## Tc00.1047053508303.4 – E2 ubiquitin-conjugating enzyme, Trypanosoma cruzi [Q4DE00]

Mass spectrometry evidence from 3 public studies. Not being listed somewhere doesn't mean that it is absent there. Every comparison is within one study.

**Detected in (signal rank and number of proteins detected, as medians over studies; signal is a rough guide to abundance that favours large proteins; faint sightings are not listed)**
* cultured cells; no. 170 of 1900 (1 study)
* epimastigotes; no. 570 of 7500 (1 study)
* amastigotes; no. 1100 of 4700 (1 study)
* cultured cells; no. 830 of 2600 (2 studies, 330 to 1300)
* trypomastigotes; no. 1400 of 3400 (1 study)
* cultured cells (Trypanosoma cruzi with Rattus norvegicus); no. 1900 of 3100 (1 study)

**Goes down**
* Trypanosoma cruzi Sylvio X10 amastigotes purified from infected H9-C2 cardiomyocyte cultures vs Trypanosoma cruzi Sylvio X10 epimastigotes from axenic culture; amastigotes vs epimastigotes: 2.1x (n=4)